CREG1 – Protein CREG1 in Homo sapiens [O75629] (entries 1 to 193 of 386)

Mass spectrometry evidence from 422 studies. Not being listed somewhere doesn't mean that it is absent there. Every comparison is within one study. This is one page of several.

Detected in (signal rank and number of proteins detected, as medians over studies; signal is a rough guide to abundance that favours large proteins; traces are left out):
- vertebra bone marrow | rank 180 of 5400 (1 study)
- mature monocyte-derived dendritic cells (Homo sapiens with human herpesvirus 2) | rank 170 of 3800 (1 study)
- mature monocyte-derived dendritic cells (Homo sapiens with human herpesvirus 1) | rank 180 of 3800 (1 study)
- stratum corneum | rank 180 of 3500 (1 study)
- monocyte-derived mature dendritic cells (Homo sapiens with Human alphaherpesvirus 2) | rank 220 of 3900 (1 study)
- monocyte-derived mature dendritic cells (Homo sapiens with Human alphaherpesvirus 1) | rank 250 of 3900 (1 study)
- monocyte-derived mature dendritic cells | rank 270 of 3900 (1 study)
- pelvis bone marrow | rank 380 of 5500 (1 study)
- circulating osteoprogenitor cells | rank 280 of 2900 (1 study)
- bone marrow | rank 380 of 3800 (2 studies, 260 to 500)
- sweat | rank 190 of 920 (2 studies)
- mature monocyte-derived dendritic cells | rank 490 of 3800 (1 study)
- induced hepatocytes | rank 620 of 5900 (1 study)
- monocyte-derived macrophages | rank 570 of 5000 (8 studies, middle half 390 to 890)
- gastric tumor stroma | rank 320 of 1500 (1 study)
- dermal interstitial fluid | rank 300 of 1300 (1 study)
- pelvis | rank 640 of 5400 (1 study)
- cultured adipocytes | rank 750 of 6000 (1 study)
- iPSC-derived macrophages | rank 720 of 5300 (3 studies, 570 to 3000)
- skin organoid epidermis | rank 840 of 7100 (1 study)
- skin epidermis | rank 160 of 240 (1 study)
- vertebral bone marrow | rank 290 of 760 (1 study)
- vertebra | rank 810 of 5700 (1 study)
- OPM-2 cells | rank 980 of 8100 (1 study)
- tumor-associated macrophages | rank 740 of 4700 (2 studies, 540 to 940)
- peripheral blood leukemia cells | rank 850 of 5600 (3 studies, 820 to 930)
- meninges | rank 630 of 3100 (1 study)
- epidermis of skin equivalent | rank 690 of 3700 (1 study)
- aqueous humor | rank 320 of 780 (5 studies, 280 to 480)
- urine | rank 530 of 2100 (6 studies, 490 to 1500)
- semen | rank 330 of 780 (1 study)
- leukemic stem/progenitor cells | rank 1100 of 7800 (1 study)
- QBI-293 cells | rank 1100 of 7000 (1 study)
- adrenal gland | rank 1000 of 6300 (3 studies, 960 to 3700)
- articular chondrocytes | rank 1100 of 7200 (1 study)
- PL-21 cells | rank 1000 of 5700 (1 study)
- skull | rank 870 of 4200 (2 studies, 150 to 1600)
- peripheral blood AML blasts | rank 1000 of 5500 (1 study)
- cerebrospinal fluid | rank 600 of 1600 (2 studies, 460 to 730)
- RPMI-8226 cells | rank 1000 of 4500 (2 studies, 510 to 1500)
- melanoma | rank 1300 of 7300 (3 studies, 380 to 3200)
- blood neutrophils | rank 960 of 4000 (7 studies, 310 to 2500)
- cardiac fibroblasts | rank 980 of 3900 (1 study)
- microglia | rank 1400 of 7200 (1 study)
- H1944 cells | rank 850 of 2700 (1 study)
- synovial fibroblasts | rank 1300 of 6000 (1 study)
- skull bone marrow | rank 1100 of 4300 (1 study)
- feces | rank 420 of 610 (1 study)
- NCI-H660 cells | rank 1700 of 9500 (1 study)
- SCaBER cells | rank 1300 of 5400 (1 study)
- H460 cells | rank 1400 of 6500 (1 study)
- bronchoalveolar lavage fluid | rank 810 of 2000 (3 studies, 490 to 1400)
- dermal fibroblasts | rank 1400 of 5900 (3 studies, 1200 to 3700)
- skin-derived mast cells | rank 1200 of 4100 (1 study)
- jejunal enteroids | rank 1600 of 6700 (1 study)
- acute myeloid leukemia cells | rank 1300 of 4300 (1 study)
- adrenal medulla | rank 980 of 2400 (1 study)
- PEO1 cells | rank 1600 of 6300 (1 study)
- intestine | rank 1000 of 2600 (1 study)
- organotypic epidermis | rank 1600 of 6700 (1 study)
- choroid plexus organoids | rank 1600 of 6300 (1 study)
- melanoma tumor | rank 1100 of 2700 (1 study)
- MDA-MB-415 cells | rank 1300 of 4000 (1 study)
- gastric tumor tissue | rank 830 of 1500 (1 study)
- epidermis | rank 700 of 1000 (1 study)
- OV231 cells | rank 1800 of 7200 (1 study)
- colon cancer cells | rank 1700 of 6100 (1 study)
- granulosa cells | rank 1500 of 4600 (1 study)
- HSC-6 cells | rank 1300 of 3200 (1 study)
- pancreatic duct-like organoids | rank 1500 of 4200 (1 study)
- macrophages | rank 1400 of 3900 (1 study)
- HepaRG cells | rank 1000 of 2000 (2 studies, 540 to 1500)
- TEX cells | rank 1900 of 6800 (1 study)
- MUTZ-3 cells | rank 1500 of 4200 (1 study)
- aortic valve | rank 1500 of 3800 (1 study)
- peripheral blood leukocytes | rank 1500 of 4100 (1 study)
- NB4 cells | rank 1700 of 4900 (2 studies, 920 to 2400)
- subcutaneous adipose tissue | rank 1700 of 4800 (2 studies, 750 to 2600)
- urinary bladder | rank 1600 of 4600 (1 study)
- hepatocyte spheroids | rank 1400 of 3400 (2 studies, 830 to 2000)
- iPSC-derived microglia | rank 1600 of 4500 (2 studies, 360 to 2900)
- bone marrow mesenchymal stromal cells | rank 1700 of 4800 (2 studies, 1100 to 2300)
- cerebral cortex | rank 1900 of 6100 (2 studies, 1400 to 2500)
- CD34+ bone marrow cells | rank 1600 of 4100 (1 study)
- amnion | rank 1200 of 2100 (1 study)
- SIG-M5 cells | rank 1900 of 5800 (1 study)
- monocytes | rank 1500 of 3400 (2 studies, 1100 to 1800)
- monocytes (Homo sapiens with Zika virus) | rank 1400 of 2800 (1 study)
- SaOS-2 cells | rank 1900 of 5400 (2 studies, 630 to 3200)
- RCC4 cells | rank 2100 of 6300 (1 study)
- skin | rank 1400 of 2700 (8 studies, middle half 460 to 1700)
- LNCaP cells | rank 2100 of 6400 (4 studies, 1400 to 2900)
- valve interstitial cells | rank 2300 of 7600 (1 study)
- hepatic stellate cells | rank 2100 of 6400 (1 study)
- AML blasts | rank 2000 of 5800 (2 studies, 940 to 3100)
- glioblastoma | rank 2100 of 6400 (3 studies, 1400 to 2700)
- primary hepatocytes | rank 2000 of 5400 (2 studies, 1900 to 2000)
- low-density neutrophils | rank 1500 of 3200 (1 study)
- PLB-985 cells | rank 2100 of 5900 (1 study)
- K562 cells | rank 2100 of 5900 (15 studies, middle half 1900 to 2900)
- LP-1 cells | rank 2500 of 8100 (1 study)
- skeletal muscle fibers | rank 1300 of 2100 (2 studies, 1200 to 1400)
- DLD-1 cells | rank 2400 of 7800 (4 studies, 1600 to 6500)
- intestinal epithelial cell monolayers | rank 2000 of 5500 (1 study)
- A431 cells | rank 2400 of 7900 (3 studies, 1500 to 4700)
- HL-60 cells | rank 2000 of 5500 (2 studies, 1700 to 2300)
- AML cells | rank 2200 of 6300 (2 studies, 980 to 3400)
- A2780 cells | rank 2400 of 7600 (2 studies, 2200 to 2600)
- Mono-Mac-6 cells | rank 2200 of 6000 (1 study)
- HMy2.C1R cells | rank 2500 of 7700 (1 study)
- neutrophils | rank 1600 of 3000 (4 studies, 860 to 3000)
- cardiac organoids | rank 2400 of 6600 (1 study)
- ME-1 cells | rank 2200 of 5800 (1 study)
- Calu-3 cells (Homo sapiens with Severe acute respiratory syndrome coronavirus 2) | rank 2500 of 7400 (3 studies, 1600 to 4100)
- MM6 cells | rank 2300 of 5900 (1 study)
- Jurkat cells | rank 2500 of 7500 (3 studies, 2300 to 5200)
- hepatocytes | rank 2000 of 4500 (5 studies, 1700 to 2000)
- MM1 cells | rank 2500 of 6800 (3 studies, 1800 to 4300)
- mobilized peripheral blood CD34+ cells | rank 2800 of 8300 (1 study)
- HCC1937 cells | rank 2000 of 4100 (1 study)
- liver metastasis | rank 2600 of 7000 (1 study)
- liver | rank 2200 of 4800 (14 studies, middle half 1700 to 2600)
- SW620 cells | rank 2300 of 5200 (2 studies, 1000 to 3500)
- THP-1 macrophages | rank 2300 of 5200 (4 studies, 1400 to 4900)
- EOL-1 cells | rank 2400 of 5900 (1 study)
- SKM-1 cells | rank 2500 of 6000 (1 study)
- U937 cells | rank 2300 of 5400 (4 studies, 480 to 4000)
- PC-3 cells | rank 2800 of 7600 (3 studies, 1900 to 4500)
- sputum | rank 1600 of 2600 (1 study)
- Flp-In 293 cells | rank 2800 of 7700 (1 study)
- MKL-1 cells (Homo sapiens with Merkel cell polyomavirus) | rank 2000 of 3900 (1 study)
- Ramos cells | rank 2600 of 6600 (3 studies, 2300 to 2700)
- BeWo b30 cells | rank 1900 of 3400 (1 study)
- low-grade serous ovarian carcinoma cell lines | rank 2500 of 5500 (1 study)
- QH cells | rank 2000 of 3500 (1 study)
- 293T cells | rank 1900 of 3200 (1 study)
- MCF-7 cells | rank 2800 of 7200 (11 studies, middle half 2400 to 3100)
- heart | rank 1900 of 3200 (2 studies, 1000 to 2700)
- OCI cells | rank 1700 of 2600 (1 study)
- KG-1 cells | rank 2600 of 6000 (1 study)
- T47D cells | rank 2100 of 3700 (2 studies, 1700 to 2400)
- bile duct | rank 2300 of 4600 (1 study)
- ACH-3P cells | rank 1700 of 2600 (1 study)
- THP-1 cells (Homo sapiens with Semliki Forest virus) | rank 2400 of 4900 (1 study)
- thyroid gland | rank 2200 of 4000 (1 study)
- VCaP cells | rank 2700 of 6300 (2 studies, 2200 to 3300)
- HK-2 cells | rank 2400 of 4600 (2 studies, 2000 to 2700)
- occipital cortex | rank 2200 of 3800 (1 study)
- prostate cancer cells | rank 3200 of 8400 (2 studies, 1800 to 4600)
- MV4-11 cells | rank 2900 of 6700 (5 studies, 910 to 3800)
- HMC3 cells | rank 3200 of 8100 (2 studies, 3000 to 3400)
- 22Rv1 cells | rank 2700 of 6000 (3 studies, 1300 to 3000)
- Calu-3 cells | rank 3100 of 7400 (2 studies, 2400 to 3700)
- SET-2 cells | rank 2700 of 5900 (1 study)
- HEK293T cells | rank 3000 of 7100 (15 studies, middle half 2200 to 4000)
- hESC-derived organoids | rank 3100 of 7200 (1 study)
- diffuse intrinsic pontine glioma cells | rank 2100 of 3300 (1 study)
- brain | rank 2300 of 3800 (1 study)
- OV81.2 cells | rank 3100 of 7200 (1 study)
- stem cell-derived islets | rank 2500 of 4700 (1 study)
- liver sinusoidal endothelial cells | rank 3100 of 6800 (1 study)
- OVCAR-3 cells | rank 3500 of 8700 (2 studies, 2200 to 4800)
- SU.86.86 cells | rank 3300 of 7900 (1 study)
- tear fluid | rank 2100 of 3100 (3 studies, 840 to 2200)
- AGS cells | rank 3000 of 6400 (2 studies, 2600 to 3400)
- lung | rank 3500 of 8300 (2 studies, 3100 to 3900)
- WaGa cells (Homo sapiens with Merkel cell polyomavirus) | rank 2400 of 4000 (1 study)
- EGI-1 cells | rank 2900 of 5800 (1 study)
- MCF10A cells | rank 3200 of 6800 (4 studies, 1100 to 4800)
- THP-1 cells | rank 2900 of 5600 (6 studies, 640 to 3900)
- SW480 cells | rank 3600 of 8500 (3 studies, 3500 to 5300)
- OCI-AML5 cells | rank 3000 of 5900 (1 study)
- A549 cells | rank 2900 of 5400 (8 studies, middle half 2300 to 4000)
- OCI-AML3 cells | rank 3000 of 6000 (1 study)
- colon | rank 2700 of 4800 (1 study)
- hippocampus | rank 2500 of 4100 (1 study)
- cervical squamous cell carcinoma cells | rank 3200 of 6300 (1 study)
- HEK293 cells | rank 3400 of 7000 (23 studies, middle half 2400 to 4400)
- LPS141 cells | rank 3700 of 8200 (1 study)
- MDA-MB-231 cells | rank 3200 of 6400 (5 studies, 1500 to 4200)
- ML-2 cells | rank 3100 of 5800 (1 study)
- bone marrow plasma cells | rank 2600 of 3900 (1 study)
- A375 cells | rank 3500 of 7100 (4 studies, 2300 to 4500)
- kidney | rank 2700 of 4200 (2 studies, 2500 to 2800)
- transplanted colon organoids | rank 3400 of 6700 (1 study)
- HCT116 cells | rank 3400 of 6700 (11 studies, middle half 2800 to 3800)
- NCI-H2030 cells | rank 3800 of 7900 (1 study)
- HT-29 cells | rank 3900 of 8300 (2 studies, 3400 to 4300)
- OCI-AML2 cells | rank 3300 of 6100 (1 study)
- left ventricle | rank 2800 of 4300 (3 studies, 2600 to 3400)
- jejunal mucosa | rank 3400 of 6400 (1 study)
- induced pluripotent stem cells | rank 3800 of 7700 (4 studies, 1100 to 4900)
- HEL92.1.7 cells | rank 3300 of 5800 (1 study)